## Whole-cell proteome of parental human MDA-MB-231 breast cancer cells (rows 1–343 of 2750)

Untreated parental MDA-MB-231 triple-negative breast cancer cells were lysed whole and profiled by label-free LC-MS/MS. They are the control line for engineered cells in a study linking PKM2, through the ER membrane protein TMEM33, to the control of SREBP-driven lipid synthesis.

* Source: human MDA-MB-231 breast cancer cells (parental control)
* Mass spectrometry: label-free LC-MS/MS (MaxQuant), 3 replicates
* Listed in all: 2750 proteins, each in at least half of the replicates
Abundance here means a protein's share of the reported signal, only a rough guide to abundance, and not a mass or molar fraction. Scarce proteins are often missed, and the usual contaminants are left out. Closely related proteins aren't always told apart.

gene name	name	share (%)
VIM	Vimentin	2.5
ACTG1	Actin, cytoplasmic 2	1.7
EEF1A1/EEF1A1P5	Elongation factor 1-alpha 1	1.6
GAPDH	Glyceraldehyde-3-phosphate dehydrogenase	1.5
HSP90AB1	Heat shock protein HSP 90-beta	1.5
H2BC14/H2BC15/H2BC9/…	Histone H2B type 1-M	1.5
HSPA8	Heat shock cognate 71 kDa protein	1.4
ENO1	Alpha-enolase	1.3
PKM	Pyruvate kinase PKM	1.2
TUBA1B	Tubulin alpha-1B chain	1.1
PLEC	Plectin	1.1
ANXA2/ANXA2P2	Annexin A2	0.99
TUBB4B	Tubulin beta-4B chain	0.9
MYH9	Myosin-9	0.9
LDHA	L-lactate dehydrogenase A chain	0.81
ACTN4	Alpha-actinin-4	0.71
ALDOA	Fructose-bisphosphate aldolase A	0.69
HNRNPA2B1	Heterogeneous nuclear ribonucleoproteins A2/B1	0.66
NPM1	Nucleophosmin	0.64
FASN	Fatty acid synthase	0.61
PPIA	Peptidyl-prolyl cis-trans isomerase A	0.54
AHNAK	Neuroblast differentiation-associated protein AHNAK	0.54
S100A6	Protein S100-A6	0.54
HSP90AA1	Heat shock protein HSP 90-alpha	0.53
LMNA	Prelamin-A/C	0.53
EEF2	Elongation factor 2	0.52
H4C1	Histone H4	0.51
TPI1	Triosephosphate isomerase	0.47
PRDX1	Peroxiredoxin-1	0.47
NCL	Nucleolin	0.47
HSPD1	60 kDa heat shock protein, mitochondrial	0.44
CFL1	Cofilin-1	0.44
CLTC	Clathrin heavy chain 1	0.43
H2AX	Histone H2AX	0.43
NME2	Nucleoside diphosphate kinase B	0.41
EEF1G	Elongation factor 1-gamma	0.41
YWHAE	14-3-3 protein epsilon	0.4
YWHAZ	14-3-3 protein zeta/delta	0.4
HNRNPM	Heterogeneous nuclear ribonucleoprotein M	0.39
HNRNPU	Heterogeneous nuclear ribonucleoprotein U	0.39
PFN1	Profilin-1	0.38
FLNA	Filamin-A	0.37
HSP90B1	Endoplasmin	0.37
PGK1	Phosphoglycerate kinase 1	0.37
LDHB	L-lactate dehydrogenase B chain	0.36
HNRNPA1/HNRNPA1L2	Heterogeneous nuclear ribonucleoprotein A1	0.35
HSPA5	Endoplasmic reticulum chaperone BiP	0.35
SPTBN1	Spectrin beta chain, non-erythrocytic 1	0.34
EIF4A1	Eukaryotic initiation factor 4A-I	0.34
HNRNPK	Heterogeneous nuclear ribonucleoprotein K	0.34
MSN	Moesin	0.34
VCP	Transitional endoplasmic reticulum ATPase	0.33
CCT2	T-complex protein 1 subunit beta	0.32
DYNC1H1	Cytoplasmic dynein 1 heavy chain 1	0.32
CCT5	T-complex protein 1 subunit epsilon	0.31
TUBB	Tubulin beta chain	0.3
STIP1	Stress-induced-phosphoprotein 1	0.29
HSPA9	Stress-70 protein, mitochondrial	0.28
H3C15/H3-4	Histone H3.2	0.28
PA2G4	Proliferation-associated protein 2G4	0.27
CCT4	T-complex protein 1 subunit delta	0.27
FLNB	Filamin-B	0.27
PRKDC	DNA-dependent protein kinase catalytic subunit	0.27
CCT8	T-complex protein 1 subunit theta	0.26
CALR	Calreticulin	0.25
ACTN1	Alpha-actinin-1	0.25
H2AC14/H2AC12/H2AJ/…	Histone H2A type 1-J	0.25
RPL3	Large ribosomal subunit protein uL3	0.25
NAP1L1	Nucleosome assembly protein 1-like 1	0.25
PGAM1	Phosphoglycerate mutase 1	0.25
RAN	GTP-binding nuclear protein Ran	0.24
RPS27A	Ubiquitin-ribosomal protein eS31 fusion protein	0.24
EEF1D	Elongation factor 1-delta	0.24
CLIC1	Chloride intracellular channel protein 1	0.24
EIF3A	Eukaryotic translation initiation factor 3 subunit A	0.23
RACK1	Small ribosomal subunit protein RACK1	0.23
PDIA3	Protein disulfide-isomerase A3	0.23
TPM4	Tropomyosin alpha-4 chain	0.23
CCT3	T-complex protein 1 subunit gamma	0.23
HSPA1B/HSPA1A	Heat shock 70 kDa protein 1B	0.22
SPTAN1	Spectrin alpha chain, non-erythrocytic 1	0.22
HNRNPC	Heterogeneous nuclear ribonucleoproteins C1/C2	0.22
SLC25A6	ADP/ATP translocase 3	0.22
PCBP1	Poly(rC)-binding protein 1	0.22
PABPC1/PABPC3	Polyadenylate-binding protein 1	0.22
EIF5A/EIF5AL1	Eukaryotic translation initiation factor 5A-1	0.22
P4HB	Protein disulfide-isomerase	0.22
ATP5F1B	ATP synthase F(1) complex subunit beta, mitochondrial	0.22
CANX	Calnexin	0.22
CSE1L	Exportin-2	0.21
ILF3	Interleukin enhancer-binding factor 3	0.21
ANXA5	Annexin A5	0.21
ANXA1	Annexin A1	0.2
MYOF	Myoferlin	0.2
RPS3	Small ribosomal subunit protein uS3	0.2
KHSRP	Far upstream element-binding protein 2	0.2
DDX5	Probable ATP-dependent RNA helicase DDX5	0.2
LGALS1	Galectin-1	0.2
ATP1A1	Sodium/potassium-transporting ATPase subunit alpha-1	0.2
RPL4	Large ribosomal subunit protein uL4	0.2
TLN1	Talin-1	0.19
ATP5F1A	ATP synthase F(1) complex subunit alpha, mitochondrial	0.19
CKAP4	Cytoskeleton-associated protein 4	0.19
CALM3/CALM2/CALM1	Calmodulin-3	0.19
RPS3A	Small ribosomal subunit protein eS1	0.19
HNRNPD	Heterogeneous nuclear ribonucleoprotein D0	0.18
XRCC6	X-ray repair cross-complementing protein 6	0.18
SHMT2	Serine hydroxymethyltransferase, mitochondrial	0.18
TKT	Transketolase	0.18
TCP1	T-complex protein 1 subunit alpha	0.18
KPNB1	Importin subunit beta-1	0.18
AHCY	Adenosylhomocysteinase	0.18
LRPPRC	Leucine-rich PPR motif-containing protein, mitochondrial	0.18
TGM2	Protein-glutamine gamma-glutamyltransferase 2	0.18
TAGLN2	Transgelin-2	0.17
RPLP2	Large ribosomal subunit protein P2	0.17
VCL	Vinculin	0.17
MDH2	Malate dehydrogenase, mitochondrial	0.17
RPSA	Small ribosomal subunit protein uS2	0.17
CCT6A	T-complex protein 1 subunit zeta	0.17
RPS4X	Small ribosomal subunit protein eS4, X isoform	0.17
HNRNPH1	Heterogeneous nuclear ribonucleoprotein H	0.16
PTGES3	Prostaglandin E synthase 3	0.16
DDX39B	Spliceosome RNA helicase DDX39B	0.16
HSPA4	Heat shock 70 kDa protein 4	0.16
EEF1B2	Elongation factor 1-beta	0.16
RPL6	Large ribosomal subunit protein eL6	0.16
CCT7	T-complex protein 1 subunit eta	0.16
PSMD2	26S proteasome non-ATPase regulatory subunit 2	0.16
SFPQ	Splicing factor, proline- and glutamine-rich	0.16
GANAB	Neutral alpha-glucosidase AB	0.16
RPLP0/RPLP0P6	Large ribosomal subunit protein uL10	0.15
ACTA1/ACTC1/ACTA2/…	Actin, alpha skeletal muscle	0.15
FLNC	Filamin-C	0.15
ANXA6	Annexin A6	0.15
XRCC5	X-ray repair cross-complementing protein 5	0.15
TARS1	Threonine--tRNA ligase 1, cytoplasmic	0.15
GPI	Glucose-6-phosphate isomerase	0.14
IMPDH2	Inosine-5'-monophosphate dehydrogenase 2	0.14
HSPH1	Heat shock protein 105 kDa	0.14
HSPE1	10 kDa heat shock protein, mitochondrial	0.14
PRKCSH	Glucosidase 2 subunit beta	0.14
DHX9	ATP-dependent RNA helicase A	0.14
RPS18	Small ribosomal subunit protein uS13	0.14
GDI2	Rab GDP dissociation inhibitor beta	0.14
HNRNPL	Heterogeneous nuclear ribonucleoprotein L	0.14
TALDO1	Transaldolase	0.14
KRT18	Keratin, type I cytoskeletal 18	0.14
MIF	Macrophage migration inhibitory factor	0.14
HMGB1/HMGB1P1	High mobility group protein B1	0.14
SERBP1	SERPINE1 mRNA-binding protein 1	0.14
PTMA	Prothymosin alpha	0.14
HMGA1	High mobility group protein HMG-I/HMG-Y	0.14
EIF4G1	Eukaryotic translation initiation factor 4 gamma 1	0.14
CAP1	Adenylyl cyclase-associated protein 1	0.13
TFRC	Transferrin receptor protein 1	0.13
RPS7	Small ribosomal subunit protein eS7	0.13
ARHGDIA	Rho GDP-dissociation inhibitor 1	0.13
PTBP1	Polypyrimidine tract-binding protein 1	0.13
RPS11	Small ribosomal subunit protein uS17	0.13
RPL8	Large ribosomal subunit protein uL2	0.13
RPL5	Large ribosomal subunit protein uL18	0.13
TRIM28	Transcription intermediary factor 1-beta	0.13
MTHFD1	C-1-tetrahydrofolate synthase, cytoplasmic	0.13
NUDC	Nuclear migration protein nudC	0.13
TMSB4X	Thymosin beta-4	0.13
TUFM	Elongation factor Tu, mitochondrial	0.13
EIF3C/EIF3CL	Eukaryotic translation initiation factor 3 subunit C	0.13
YWHAB	14-3-3 protein beta/alpha	0.13
RPL13	Large ribosomal subunit protein eL13	0.12
RPS6	Small ribosomal subunit protein eS6	0.12
CORO1C	Coronin-1C	0.12
RPS12	Small ribosomal subunit protein eS12	0.12
EIF2S3/EIF2S3B	Eukaryotic translation initiation factor 2 subunit 3	0.12
YWHAQ	14-3-3 protein theta	0.12
ATP2A2	Sarcoplasmic/endoplasmic reticulum calcium ATPase 2	0.12
PAICS	Bifunctional phosphoribosylaminoimidazole carboxylase/phosphoribosylaminoimidazole succinocarboxamide synthetase	0.12
TMSB10	Thymosin beta-10	0.12
VDAC1	Non-selective voltage-gated ion channel VDAC1	0.12
RPS2	Small ribosomal subunit protein uS5	0.12
SLC25A3	Solute carrier family 25 member 3	0.12
RPS8	Small ribosomal subunit protein eS8	0.12
H1-2/H1-3	Histone H1.2	0.12
MATR3	Matrin-3	0.12
TRMT112	Multifunctional methyltransferase subunit TRM112-like protein	0.12
RPS19	Small ribosomal subunit protein eS19	0.12
HNRNPR	Heterogeneous nuclear ribonucleoprotein R	0.12
TXN	Thioredoxin	0.11
RNH1	Ribonuclease inhibitor	0.11
RPL12	Large ribosomal subunit protein uL11	0.11
HNRNPA3	Heterogeneous nuclear ribonucleoprotein A3	0.11
PPIB	Peptidyl-prolyl cis-trans isomerase B	0.11
PPA1	Inorganic pyrophosphatase	0.11
HNRNPA0	Heterogeneous nuclear ribonucleoprotein A0	0.11
GSTP1	Glutathione S-transferase P	0.11
TMPO	Lamina-associated polypeptide 2, isoform alpha	0.11
NAMPT	Nicotinamide phosphoribosyltransferase	0.11
RPL28	Large ribosomal subunit protein eL28	0.11
MYL6	Myosin light polypeptide 6	0.11
IQGAP1	Ras GTPase-activating-like protein IQGAP1	0.11
VDAC2	Non-selective voltage-gated ion channel VDAC2	0.11
EIF6	Eukaryotic translation initiation factor 6	0.11
PARK7	Parkinson disease protein 7	0.11
STMN1	Stathmin	0.11
RPL35A	Large ribosomal subunit protein eL33	0.11
EZR	Ezrin	0.11
RPS5	Small ribosomal subunit protein uS7	0.11
PEBP1	Phosphatidylethanolamine-binding protein 1	0.11
PAK2	Serine/threonine-protein kinase PAK 2	0.1
CD44	CD44 antigen	0.1
RPL31	Large ribosomal subunit protein eL31	0.1
UBA1	Ubiquitin-like modifier-activating enzyme 1	0.1
SET	Protein SET	0.1
ITGB1	Integrin beta-1	0.1
CAD	Multifunctional protein CAD	0.1
ATIC	Bifunctional purine biosynthesis protein ATIC	0.1
NONO	Non-POU domain-containing octamer-binding protein	0.099
DDX21	Nucleolar RNA helicase 2	0.099
SFN	14-3-3 protein sigma	0.097
PRDX3	Thioredoxin-dependent peroxide reductase, mitochondrial	0.097
PRPF19	Pre-mRNA-processing factor 19	0.097
PCNA	Proliferating cell nuclear antigen	0.097
EIF3B	Eukaryotic translation initiation factor 3 subunit B	0.095
MDH1	Malate dehydrogenase, cytoplasmic	0.095
RPL10	Large ribosomal subunit protein uL16	0.095
PRDX6	Peroxiredoxin-6	0.095
RPL32	Large ribosomal subunit protein eL32	0.095
SND1	Staphylococcal nuclease domain-containing protein 1	0.093
EIF2S1	Eukaryotic translation initiation factor 2 subunit 1	0.093
RPL23	Large ribosomal subunit protein uL14	0.093
TPT1	Translationally-controlled tumor protein	0.093
NACA	Nascent polypeptide-associated complex subunit alpha	0.093
SYNCRIP	Heterogeneous nuclear ribonucleoprotein Q	0.092
ANP32A	Acidic leucine-rich nuclear phosphoprotein 32 family member A	0.092
FKBP4	Peptidyl-prolyl cis-trans isomerase FKBP4	0.09
EIF3I	Eukaryotic translation initiation factor 3 subunit I	0.09
RPS13	Small ribosomal subunit protein uS15	0.089
NME1	Nucleoside diphosphate kinase A	0.089
G3BP1	Ras GTPase-activating protein-binding protein 1	0.087
PDIA6	Protein disulfide-isomerase A6	0.087
YBX1	Y-box-binding protein 1	0.087
PPP2R1A	Serine/threonine-protein phosphatase 2A 65 kDa regulatory subunit A alpha isoform	0.087
UBE2N/UBE2NL	Ubiquitin-conjugating enzyme E2 N	0.087
FEN1	Flap endonuclease 1	0.087
TPM3	Tropomyosin alpha-3 chain	0.087
VARS1	Valine--tRNA ligase	0.086
ACLY	ATP-citrate synthase	0.086
SOD1	Superoxide dismutase [Cu-Zn]	0.086
KIF5B	Kinesin-1 heavy chain	0.085
PHB1	Prohibitin 1	0.085
GLO1	Lactoylglutathione lyase	0.085
PRDX2	Peroxiredoxin-2	0.084
CAND1	Cullin-associated NEDD8-dissociated protein 1	0.084
RTN4	Reticulon-4	0.084
RPL9	Large ribosomal subunit protein uL6	0.084
RPS25	Small ribosomal subunit protein eS25	0.083
GARS1	Glycine--tRNA ligase	0.083
CDC37	Hsp90 co-chaperone Cdc37	0.082
CALU	Calumenin	0.082
RBMX	RNA-binding motif protein, X chromosome	0.082
RPL26	Large ribosomal subunit protein uL24	0.081
RPS17	Small ribosomal subunit protein eS17	0.08
RPL19	Large ribosomal subunit protein eL19	0.08
LMNB1	Lamin-B1	0.08
RPL23A	Large ribosomal subunit protein uL23	0.079
DDX3X/DDX3Y	ATP-dependent RNA helicase DDX3X	0.079
RPL27	Large ribosomal subunit protein eL27	0.079
EIF4A3	Eukaryotic initiation factor 4A-III	0.079
GSTO1	Glutathione S-transferase omega-1	0.078
RPS14	Small ribosomal subunit protein uS11	0.078
RPL15	Large ribosomal subunit protein eL15	0.078
EPRS1	Bifunctional glutamate/proline--tRNA ligase	0.077
TXNRD1	Thioredoxin reductase 1, cytoplasmic	0.077
ILF2	Interleukin enhancer-binding factor 2	0.077
RPS20	Small ribosomal subunit protein uS10	0.077
RPL30	Large ribosomal subunit protein eL30	0.077
BANF1	Barrier-to-autointegration factor	0.077
RPL7	Large ribosomal subunit protein uL30	0.076
HDGF	Hepatoma-derived growth factor	0.076
RPS9	Small ribosomal subunit protein uS4	0.075
SSB	Lupus La protein	0.075
CACYBP	Calcyclin-binding protein	0.075
PLS3	Plastin-3	0.074
PSMA1	Proteasome subunit alpha type-1	0.074
EIF5B	Eukaryotic translation initiation factor 5B	0.074
RPL18A	Large ribosomal subunit protein eL20	0.074
CNN3	Calponin-3	0.074
MAPRE1	Microtubule-associated protein RP/EB family member 1	0.073
RPL7A	Large ribosomal subunit protein eL8	0.073
CSDE1	Cold shock domain-containing protein E1	0.072
ARF1/ARF3	ADP-ribosylation factor 1	0.072
RANBP1	Ran-specific GTPase-activating protein	0.072
LTA4H	Leukotriene A-4 hydrolase	0.072
FUS	RNA-binding protein FUS	0.072
RPL27A	Large ribosomal subunit protein uL15	0.071
RPL10A	Large ribosomal subunit protein uL1	0.071
RPL22	Large ribosomal subunit protein eL22	0.071
RPN1	Dolichyl-diphosphooligosaccharide--protein glycosyltransferase subunit 1	0.071
HYOU1	Hypoxia up-regulated protein 1	0.071
HNRNPF	Heterogeneous nuclear ribonucleoprotein F	0.071
RBBP7	Histone-binding protein RBBP7	0.071
MYL12A/MYL12B	Myosin regulatory light chain 12A	0.071
PPP1CA	Serine/threonine-protein phosphatase PP1-alpha catalytic subunit	0.071
EIF3L	Eukaryotic translation initiation factor 3 subunit L	0.07
LRRC59	Leucine-rich repeat-containing protein 59	0.07
GOT2	Aspartate aminotransferase, mitochondrial	0.07
PHB2	Prohibitin-2	0.07
PSMC1	26S proteasome regulatory subunit 4	0.069
S100A11	Protein S100-A11	0.069
RHOA	Transforming protein RhoA	0.069
RPL11	Large ribosomal subunit protein uL5	0.068
SUPT16H	FACT complex subunit SPT16	0.068
IPO7	Importin-7	0.068
ELAVL1	ELAV-like protein 1	0.068
HK1	Hexokinase-1	0.068
YWHAG	14-3-3 protein gamma	0.068
GART	Trifunctional purine biosynthetic protein adenosine-3	0.068
SNRPD2	Small nuclear ribonucleoprotein Sm D2	0.067
GLUD1	Glutamate dehydrogenase 1, mitochondrial	0.067
RPS28	Small ribosomal subunit protein eS28	0.067
H2BC21/H2BC3/H2BC17/…	Histone H2B type 2-E	0.067
RAB1A	Ras-related protein Rab-1A	0.066
XPO1	Exportin-1	0.066
RPL21	Large ribosomal subunit protein eL21	0.066
EIF3F	Eukaryotic translation initiation factor 3 subunit F	0.065
WDR1	WD repeat-containing protein 1	0.065
COPA	Coatomer subunit alpha	0.065
PSMA5	Proteasome subunit alpha type-5	0.065
DDB1	DNA damage-binding protein 1	0.065
RPLP1	Large ribosomal subunit protein P1	0.064
DARS1	Aspartate--tRNA ligase, cytoplasmic	0.064
RPS10/RPS10P5	Small ribosomal subunit protein eS10	0.064
USP14	Ubiquitin carboxyl-terminal hydrolase 14	0.064
TUBA1C	Tubulin alpha-1C chain	0.063
RPL13A	Large ribosomal subunit protein uL13	0.063
SERPINH1	Serpin H1	0.063
PCBP2	Poly(rC)-binding protein 2	0.063
OLA1	Obg-like ATPase 1	0.063
NOLC1	Nucleolar and coiled-body phosphoprotein 1	0.062
ANXA3	Annexin A3	0.062
TOP1	DNA topoisomerase 1	0.061
C1QBP	Complement component 1 Q subcomponent-binding protein, mitochondrial	0.061
PRPF8	Pre-mRNA-processing-splicing factor 8	0.061

Vimentin, actin, translation elongation factors, chaperones and glycolytic enzymes dominate, as expected for a proliferating mesenchymal-like carcinoma line. Fatty acid synthase ranks unusually high, which fits the active lipogenesis of these cells.